Glycine max LOC100786604 (Uncharacterized protein)

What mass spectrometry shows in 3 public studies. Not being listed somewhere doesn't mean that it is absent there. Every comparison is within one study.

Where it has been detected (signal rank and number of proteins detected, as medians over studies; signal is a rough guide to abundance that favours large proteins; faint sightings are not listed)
seed; no. 1300 of 3500 (1 study)
root; no. 2300 of 5500 (1 study)
alternative protein food; no. 2400 of 4300 (1 study)